MSMO1 (Methylsterol monooxygenase 1), Homo sapiens (entries 1 to 255 of 511)

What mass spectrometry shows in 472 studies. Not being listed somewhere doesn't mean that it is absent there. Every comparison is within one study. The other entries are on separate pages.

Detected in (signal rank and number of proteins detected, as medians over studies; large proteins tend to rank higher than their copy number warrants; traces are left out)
jejunal enteroids | rank 94 of 6700 (1 study)
intestinal organoid monolayers (Homo sapiens with microbial community) | rank 360 of 6300 (1 study)
N/TERT-1 keratinocytes | rank 570 of 6900 (1 study)
CuFi-5 cells | rank 420 of 3700 (1 study)
Huh7 cells (Homo sapiens with Dengue virus) | rank 340 of 1800 (1 study)
granulosa cells | rank 590 of 4000 (4 studies, 530 to 1300)
Huh7 cells (Homo sapiens with Severe acute respiratory syndrome coronavirus 2) | rank 930 of 7600 (1 study)
trophectoderm-like cells | rank 1000 of 8600 (1 study)
telencephalic organoids | rank 870 of 5900 (1 study)
Huh7 cells (Homo sapiens with Poliovirus) | rank 510 of 1800 (1 study)
OV231 cells | rank 1100 of 7200 (1 study)
LS174T cells | rank 1000 of 6000 (1 study)
glioma stem cells | rank 1100 of 7000 (3 studies, 700 to 2900)
glioblastoma stem cells | rank 750 of 2900 (2 studies, 690 to 810)
jejunal enterocytes | rank 1100 of 6200 (1 study)
Ishikawa cells | rank 940 of 3900 (1 study)
intracellular in epithelial cells (Pseudomonas aeruginosa with Homo sapiens) | rank 1000 of 4200 (1 study)
limbal epithelial stem cells | rank 1000 of 4100 (1 study)
cerebral organoids | rank 1300 of 6100 (6 studies, 560 to 3300)
Huh-7 Lunet cells | rank 840 of 2700 (1 study)
HMy2.C1R cells | rank 1500 of 7700 (1 study)
Huh7 cells | rank 1400 of 7400 (9 studies, middle half 810 to 2300)
iPSC-derived neurons | rank 1400 of 6900 (5 studies, 1100 to 3100)
pluripotent stem cells | rank 1300 of 5600 (1 study)
Calu-3 cells | rank 1500 of 7400 (2 studies, 1000 to 2000)
intestinal epithelial cell monolayers | rank 1300 of 5500 (1 study)
HBEC3-KT cells | rank 1200 of 4600 (1 study)
differentiated neural progenitor cells | rank 1400 of 5900 (1 study)
IMR-90 cells | rank 1600 of 7500 (1 study)
MDA-MB-415 cells | rank 1200 of 4000 (1 study)
BxPC-3 cells | rank 1100 of 3400 (2 studies)
iPSC-derived endothelial cells | rank 1700 of 6700 (1 study)
Huh7 cells (Homo sapiens with Zika virus) | rank 870 of 1800 (1 study)
RERF-LC-KJ cells | rank 1200 of 3300 (1 study)
hTERT-BJ-5ta fibroblasts | rank 980 of 2300 (1 study)
neural stem cells | rank 1900 of 8400 (2 studies, 1800 to 1900)
CD4+ CAR-T cells | rank 1500 of 5100 (1 study)
colorectal cancer organoid cells | rank 1400 of 4700 (2 studies, 1100 to 1700)
hepatic progenitor cells | rank 1200 of 3400 (1 study)
jejunal mucosa | rank 1700 of 6400 (1 study)
articular chondrocytes | rank 1800 of 7200 (1 study)
NT2-D1 cells | rank 1500 of 4800 (1 study)
organotypic epidermis | rank 1800 of 6700 (1 study)
enteroids | rank 1700 of 6300 (1 study)
OV81.2 cells | rank 1800 of 7200 (1 study)
Calu-3 cells (Homo sapiens with Severe acute respiratory syndrome coronavirus 2) | rank 1900 of 7400 (4 studies, 720 to 4200)
cytotrophoblast progenitor cells | rank 1200 of 2900 (1 study)
induced hepatocytes | rank 1700 of 5900 (1 study)
embryonic stem cells | rank 1900 of 7200 (5 studies, 1200 to 5100)
liver sinusoidal endothelial cells | rank 1900 of 6800 (1 study)
liver spheroids | rank 1800 of 5900 (1 study)
induced pluripotent stem cells | rank 2100 of 7900 (10 studies, middle half 1100 to 3600)
epidermis | rank 1000 of 1900 (1 study)
mature monocyte-derived dendritic cells | rank 1400 of 3800 (1 study)
primary hepatocytes | rank 1600 of 4900 (3 studies, 940 to 2900)
T-REx-293 cells | rank 2300 of 8900 (1 study)
Huh7 cells (Homo sapiens with MERS coronavirus) | rank 2000 of 6900 (1 study)
Huh7 cells (Homo sapiens with SARS coronavirus) | rank 1900 of 6500 (1 study)
NCI-H660 cells | rank 2300 of 9500 (1 study)
BE(2)-C cells | rank 2100 of 7400 (1 study)
iPSC-derived cardiomyocyte differentiation culture | rank 1600 of 4400 (1 study)
heart | rank 1600 of 4200 (1 study)
LNCaP cells | rank 2000 of 6400 (4 studies, 1200 to 3600)
SK-N-BE(2)-C cells | rank 1700 of 4700 (1 study)
prostate tumor orthograft (Homo sapiens with Mus musculus) | rank 1300 of 3000 (1 study)
iPSC-derived midbrain dopaminergic neurons | rank 2100 of 6800 (2 studies, 1700 to 2400)
cardiac microtissue | rank 1500 of 3300 (1 study)
293T cells | rank 2200 of 7600 (1 study)
iPSC-derived astrocytes | rank 2100 of 6900 (2 studies, 1700 to 2600)
293T cells (Homo sapiens with Severe acute respiratory syndrome coronavirus 2) | rank 2300 of 7600 (1 study)
OVCAR-3 cells | rank 2400 of 8700 (2 studies, 1200 to 3600)
midbrain organoids | rank 1300 of 2500 (1 study)
Capan-2 cells | rank 1800 of 4900 (1 study)
HT-1080 cells | rank 1900 of 5000 (5 studies, 1400 to 3900)
GAMG cells | rank 2200 of 7000 (2 studies, 770 to 3600)
Caco-2 cells | rank 1700 of 4000 (4 studies, 430 to 2400)
skin organoid epidermis | rank 2300 of 7100 (1 study)
monocyte-derived mature dendritic cells (Homo sapiens with Human alphaherpesvirus 1) | rank 1700 of 3900 (1 study)
mature monocyte-derived dendritic cells (Homo sapiens with human herpesvirus 1) | rank 1700 of 3800 (1 study)
HepaRG cells | rank 1300 of 2400 (1 study)
hepatocytes | rank 1600 of 3500 (7 studies, 920 to 2800)
mesenchymal stem cells | rank 1500 of 3000 (2 studies, 900 to 2100)
monocyte-derived mature dendritic cells (Homo sapiens with Human alphaherpesvirus 2) | rank 1700 of 3900 (1 study)
retinal pigment epithelium | rank 2400 of 7100 (1 study)
liver | rank 2000 of 4800 (17 studies, middle half 1400 to 2300)
mature monocyte-derived dendritic cells (Homo sapiens with human herpesvirus 2) | rank 1800 of 3800 (1 study)
cardiac fibroblasts | rank 1800 of 3900 (1 study)
SK-HEP-1 cells | rank 1800 of 3600 (1 study)
brain organoids (Homo sapiens with Oropouche virus) | rank 2100 of 5200 (1 study)
iPSC-derived dopaminergic neurons | rank 2800 of 8800 (1 study)
MCF-7 cells | rank 2500 of 7000 (12 studies, middle half 2200 to 3500)
bile duct | rank 2000 of 4600 (1 study)
1411H cells | rank 1300 of 2100 (1 study)
skin | rank 1600 of 2900 (3 studies, 1100 to 2900)
hepatocyte spheroids | rank 1700 of 3200 (3 studies, 720 to 1900)
pancreatic cancer cell lines | rank 1800 of 3500 (1 study)
CFPAC-1 cells | rank 1400 of 2100 (1 study)
iPS cells | rank 2500 of 7100 (2 studies, 2200 to 2900)
astrocytes | rank 2100 of 4800 (2 studies, 1600 to 2500)
prostate cancer cells | rank 2700 of 8400 (2 studies, 1100 to 4300)
stratum corneum | rank 1800 of 3500 (1 study)
iPSC-derived neural cells | rank 2800 of 8300 (1 study)
HPAF-II cells | rank 2100 of 4900 (1 study)
HepAD38 cells | rank 2000 of 4400 (1 study)
OE33 cells | rank 2100 of 4600 (2 studies, 1600 to 2600)
MCF10A cells | rank 2600 of 7200 (5 studies, 630 to 4900)
hepatic stellate cells | rank 2500 of 6400 (1 study)
SK-MEL-2 cells | rank 2600 of 6600 (1 study)
monocyte-derived mature dendritic cells | rank 2000 of 3900 (1 study)
T47D cells | rank 2700 of 6900 (1 study)
microglia | rank 2700 of 7200 (1 study)
T cells | rank 2200 of 4400 (1 study)
iPSC-derived midbrain progenitor cells | rank 2700 of 6700 (1 study)
diffuse intrinsic pontine glioma cells | rank 1700 of 2600 (1 study)
induced neurons | rank 2900 of 7600 (3 studies, 2000 to 5100)
medulla oblongata | rank 1800 of 2900 (1 study)
KM12L4a cells | rank 2500 of 5600 (1 study)
HAP1 cells | rank 2900 of 7100 (8 studies, middle half 2400 to 3400)
adrenal gland | rank 2000 of 3600 (1 study)
colon organoids | rank 3000 of 7500 (1 study)
patient-derived tumoroids | rank 2800 of 6600 (1 study)
keratinocytes | rank 2200 of 4000 (3 studies, 1200 to 2800)
H1944 cells | rank 1800 of 2700 (1 study)
kidney organoids | rank 2200 of 4200 (1 study)
HCT-15 cells | rank 2500 of 5400 (1 study)
patient-derived glioblastoma cells | rank 2200 of 4100 (1 study)
LGG275 astrocytoma cells | rank 2600 of 5300 (1 study)
Jurkat cells | rank 2800 of 6500 (9 studies, middle half 2500 to 3000)
SK-MEL-147 cells | rank 3100 of 8000 (1 study)
SW480 cells | rank 3300 of 8800 (2 studies, 2800 to 3800)
stem cell-derived cerebral organoids | rank 2600 of 5600 (1 study)
iPSC-derived cardiomyocytes | rank 3300 of 8800 (2 studies)
LX-2 cells | rank 3000 of 7300 (2 studies, 1600 to 4400)
SaOS-2 cells | rank 3000 of 7000 (1 study)
PC-3 cells | rank 2900 of 6900 (3 studies, 1600 to 4700)
brain microvascular endothelial cells | rank 2800 of 6300 (2 studies, 2600 to 3000)
prostate cancer organoids | rank 3000 of 7100 (1 study)
CD4+ T cells | rank 3200 of 7700 (2 studies, 1200 to 5100)
A431 cells | rank 3200 of 7900 (1 study)
AC16 cells | rank 2900 of 6500 (2 studies, 2000 to 3900)
colon cancer cells | rank 2900 of 6100 (1 study)
HepG2 cells | rank 2900 of 6400 (18 studies, middle half 1800 to 3500)
melanoma cells | rank 3200 of 7400 (1 study)
JHOC-5 cells | rank 3000 of 6900 (2 studies, 2700 to 3400)
OVCAR-8 cells | rank 2900 of 6000 (1 study)
hepatocyte-like cells | rank 2100 of 3300 (1 study)
MEG-01 cells | rank 3200 of 7300 (2 studies, 1800 to 4600)
bronchial epithelial cells | rank 2500 of 4600 (2 studies, 1700 to 3300)
HEK293T cells | rank 3000 of 6400 (11 studies, middle half 2700 to 4000)
DLD-1 cells | rank 3100 of 6600 (5 studies, 2400 to 4000)
EGI-1 cells | rank 2900 of 5800 (1 study)
SK-OV-3 cells | rank 2600 of 4800 (1 study)
cultured cancer cells | rank 3500 of 8300 (1 study)
CD8+ CAR-T cells | rank 3000 of 6400 (1 study)
exocrine pancreas | rank 2900 of 5800 (2 studies)
cortical organoids | rank 2700 of 4900 (3 studies, 1600 to 3000)
LUHMES cells | rank 2600 of 4700 (2 studies, 2100 to 3200)
BLM cells | rank 3400 of 7700 (1 study)
22Rv1 cells | rank 3000 of 6000 (5 studies, 1500 to 3700)
tumor pericytes | rank 2900 of 5600 (1 study)
BT-549 cells | rank 3300 of 7000 (1 study)
fibroblasts | rank 2700 of 4600 (3 studies, 1400 to 2800)
MEL202 R625G-DEG cells | rank 3500 of 7900 (1 study)
white matter | rank 3300 of 6900 (1 study)
lentoid bodies | rank 3700 of 8700 (1 study)
esophagus | rank 2500 of 3900 (2 studies, 1000 to 4000)
MM.1S cells | rank 3300 of 6800 (2 studies, 1300 to 5300)
HPNE cells | rank 2800 of 4900 (1 study)
A673 cells | rank 3200 of 6300 (1 study)
valve interstitial cells | rank 3500 of 7600 (1 study)
brain | rank 2700 of 4300 (2 studies, 2500 to 2800)
skin fibroblasts | rank 2700 of 4500 (3 studies, 2600 to 3300)
parietal cortex | rank 2500 of 3700 (1 study)
HCC1937 cells | rank 2600 of 4100 (1 study)
iPSC-derived cardiac cells | rank 3400 of 6800 (1 study)
pancreatic duct-like organoids | rank 2600 of 3900 (1 study)
cholangiocytes | rank 3600 of 7500 (1 study)
occipital cortex | rank 2600 of 3800 (1 study)
PEO1 cells | rank 3300 of 6300 (1 study)
pancreatic islets | rank 3500 of 6900 (1 study)
frontal cortex | rank 2600 of 3700 (1 study)
umbilical vein endothelial cells | rank 3400 of 6500 (1 study)
gastric cancer cell lines | rank 3700 of 7500 (1 study)
HT-29 cells | rank 3900 of 8300 (4 studies, 1500 to 6000)
astrocytes (Homo sapiens with Human immunodeficiency virus 1 with Severe acute respiratory syndrome coronavirus 2) | rank 3200 of 5600 (1 study)
SK-N-BE(2) cells | rank 3400 of 6600 (2 studies, 3100 to 3800)
cardiac organoids | rank 2700 of 3900 (1 study)
MDA-MB-231 cells | rank 3300 of 6100 (8 studies, middle half 2300 to 3400)
Panc 10.05 cells | rank 3100 of 5500 (1 study)
GSC456 glioblastoma stem cells | rank 3600 of 7000 (1 study)
A549 cells | rank 3800 of 7500 (9 studies, middle half 2800 to 4300)
bronchial epithelial cells (Homo sapiens with Severe acute respiratory syndrome coronavirus 2) | rank 3200 of 5400 (1 study)
RKO cells | rank 3600 of 6700 (2 studies, 2800 to 4400)
pancreas | rank 3500 of 6400 (1 study)
DU145 cells | rank 3400 of 6000 (1 study)
astrocytes (Homo sapiens with Severe acute respiratory syndrome coronavirus 2) | rank 3300 of 5600 (1 study)
naive pluripotent stem cells | rank 2900 of 4300 (1 study)
HEK293 cells | rank 3800 of 7200 (18 studies, middle half 3200 to 4700)
PANC-1 cells | rank 3800 of 7500 (2 studies, 3100 to 4600)
K562 cells | rank 3900 of 7700 (9 studies, middle half 3200 to 4400)
HPAC cells | rank 3500 of 6100 (1 study)
bronchial epithelial cells (Homo sapiens with Severe acute respiratory syndrome-related coronavirus) | rank 3300 of 5400 (1 study)
A-498 cells | rank 3900 of 7400 (1 study)
kidney | rank 3700 of 6400 (1 study)
N/TERT keratinocytes | rank 3100 of 4700 (1 study)
HCT116 cells | rank 3800 of 6700 (11 studies, middle half 3000 to 4000)
PNT1A cells | rank 3300 of 5300 (1 study)
U2OS cells | rank 3800 of 6600 (5 studies, 1100 to 6100)
LS1034 cells | rank 4100 of 7900 (1 study)
iPSC-derived cortical neurons | rank 3400 of 5500 (2 studies, 2800 to 4000)
NCI-H1975 cells | rank 4100 of 7900 (1 study)
KURAMOCHI cells | rank 3300 of 5100 (1 study)
liver metastasis | rank 3900 of 7000 (1 study)
A549-ACE2 cells (Homo sapiens with Severe acute respiratory syndrome-related coronavirus) | rank 3500 of 5700 (1 study)
IGROV1 cells | rank 3400 of 5200 (1 study)
GP2d cells | rank 3700 of 6200 (1 study)
OCI-Ly1 cells | rank 4300 of 7900 (1 study)
MV4-11 cells | rank 4100 of 7400 (3 studies, 2200 to 5500)
kidney tubular epithelial cells | rank 4700 of 9200 (1 study)
sperm | rank 4000 of 6800 (2 studies, 2700 to 5300)
A549 cells (Homo sapiens with Influenza A virus) | rank 4200 of 7300 (2 studies, 3800 to 4500)
LPS141 cells | rank 4000 of 6600 (1 study)
dermal microvascular endothelial cells | rank 4000 of 6700 (2 studies, 3900 to 4200)
SW1463 cells | rank 4600 of 8600 (1 study)
ovarian tumor | rank 4700 of 8900 (1 study)
U-87 MG cells | rank 4300 of 7400 (1 study)
myocardium | rank 3900 of 6000 (1 study)
SK-N-BE(2) cells (Homo sapiens with Human alphaherpesvirus 3) | rank 3700 of 5600 (1 study)
MDA-MB-468 cells | rank 5200 of 11000 (1 study)
ARPE-19 cells | rank 4600 of 8300 (1 study)
embryoid bodies | rank 4900 of 9500 (1 study)
head and neck squamous cell carcinoma tumor | rank 4800 of 9200 (1 study)
placenta barrier model | rank 4200 of 7000 (1 study)
LNCaP AI cells | rank 4200 of 6700 (1 study)
iPSC-derived retinal pigment epithelium | rank 4500 of 7600 (1 study)
iPSC-derived neuronal cells | rank 4500 of 7600 (1 study)
NCI-H2030 cells | rank 4100 of 6200 (1 study)
AsPC-1 cells | rank 4200 of 6700 (1 study)
A549-ACE2 cells | rank 3900 of 5700 (1 study)
foreskin fibroblasts | rank 4000 of 5900 (2 studies, 1900 to 6000)
KM12 cells | rank 4300 of 6700 (1 study)
NCI-H1568 cells | rank 4500 of 7200 (1 study)
pericytes | rank 4300 of 6500 (1 study)
MIA PaCa-2 cells | rank 4400 of 6800 (3 studies, 2500 to 4900)
LS180 cells | rank 5600 of 11000 (1 study)
H441 cells | rank 4700 of 7700 (2 studies, 4500 to 5000)
SNU-C5 cells | rank 4800 of 8000 (1 study)
VCaP cells | rank 4600 of 7100 (1 study)
SNU-C5 cells (Homo sapiens with Escherichia coli) | rank 5200 of 9100 (1 study)
metastatic pancreatic ductal adenocarcinoma tumor | rank 4600 of 7000 (1 study)
iPSC-derived macrophages | rank 5300 of 9100 (1 study)
hippocampal graft (Homo sapiens with Mus musculus) | rank 4800 of 7600 (1 study)
pancreatic cancer cells | rank 4600 of 7000 (2 studies, 4400 to 4900)
iPSC-derived astrocytes (Homo sapiens with JC polyomavirus) | rank 4800 of 7600 (1 study)
PSN1 cells | rank 5300 of 8900 (1 study)